GTPase NRas (NRAS) in Sus scrofa

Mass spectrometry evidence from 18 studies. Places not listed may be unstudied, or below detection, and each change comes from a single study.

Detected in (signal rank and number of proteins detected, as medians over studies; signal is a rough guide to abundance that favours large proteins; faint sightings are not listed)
  lung — rank 830 of 6100 (1 study)
  caudate nucleus — rank 1100 of 5100 (1 study)
  pancreatic ductal organoids — rank 1400 of 8300 (1 study)
  jejunum — rank 1100 of 3500 (1 study)
  muscle satellite cells — rank 1200 of 2700 (1 study)
  artery — rank 1100 of 2100 (1 study)
  heart — rank 1200 of 2400 (1 study)
  cerebral cortex — rank 1700 of 4600 (1 study)
  pituitary gland — rank 2100 of 6400 (1 study)
  duodenum — rank 1600 of 3500 (1 study)
  cecum — rank 1600 of 3500 (1 study)
  granulosa cells — rank 1800 of 4300 (1 study)
  WSL cells — rank 1600 of 3300 (2 studies, 1300 to 1900)
  distal colon — rank 1700 of 3200 (1 study)
  stomach fundus — rank 1500 of 2400 (1 study)
  skeletal muscle — rank 1900 of 3000 (1 study)
  pancreas — rank 2900 of 6500 (2 studies, 2800 to 3000)
  ileum — rank 2100 of 3300 (1 study)
  left ventricle — rank 2700 of 5000 (1 study)
  right ventricle — rank 2700 of 5000 (1 study)
  liver — rank 2900 of 5600 (1 study)
  left atrium — rank 2800 of 5200 (1 study)
  proximal colon — rank 2400 of 3500 (1 study)
  right atrium — rank 3000 of 5200 (1 study)

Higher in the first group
  240 days vs 60 days of age — backfat of Ningxiang barrow pigs — 1.4x (n=3)
  360 days vs 60 days of age — backfat of Ningxiang barrow pigs — 1.4x (n=3)

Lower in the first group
  African swine fever virus infection (24 h) vs mock infection — monocyte-derived macrophages differentiated in culture from blood of domestic pigs — 2x (n=3)